## rab10, RAB10, member RAS oncogene family, Danio rerio [Q6DGV5]

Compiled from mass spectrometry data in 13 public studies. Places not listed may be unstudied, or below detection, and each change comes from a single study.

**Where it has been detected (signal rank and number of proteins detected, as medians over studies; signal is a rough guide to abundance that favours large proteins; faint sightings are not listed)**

* PAC2 cells [#340 of 6400 (1 study)]
* sperm [#610 of 4700 (1 study)]
* telencephalon [#250 of 700 (1 study)]
* testis [#390 of 1100 (1 study)]
* atrium [#860 of 5300 (1 study)]
* liver [#850 of 5200 (1 study)]
* endothelial cells [#540 of 2000 (1 study)]
* medulla oblongata [#290 of 580 (1 study)]
* ventricle [#880 of 5000 (1 study)]
* heart atrium [#390 of 830 (1 study)]
* larval trunk [#1000 of 5700 (1 study)]
* eye [#730 of 2700 (1 study)]
* tectum and habenula [#410 of 720 (1 study)]
* embryo [#1200 of 3800 (1 study)]
* larva [#840 of 1300 (1 study)]

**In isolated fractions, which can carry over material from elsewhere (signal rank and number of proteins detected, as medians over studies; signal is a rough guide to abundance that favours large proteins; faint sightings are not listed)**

* lens, nucleus [#310 of 1500 (1 study)]
* lens, cortex [#430 of 1600 (1 study)]

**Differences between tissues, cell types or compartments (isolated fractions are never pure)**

* lens nucleus vs lens cortex, in lens of adult wild-type AB zebrafish: 1.7-fold higher (n=3)